## Mus musculus Tmprss11d, Transmembrane protease serine 11D

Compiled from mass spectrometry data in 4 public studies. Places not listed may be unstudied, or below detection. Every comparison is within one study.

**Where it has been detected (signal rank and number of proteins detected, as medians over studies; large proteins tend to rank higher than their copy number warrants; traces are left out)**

saliva | no. 290 of 2700 (1 study)
paw skin | no. 2900 of 6900 (2 studies, 2900 to 3000)

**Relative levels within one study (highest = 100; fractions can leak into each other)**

paw skin 100

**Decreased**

Pax6+/- mutant vs Pax6+/+ control, basal tears — tears of adult female mice — 1.7× (n=5)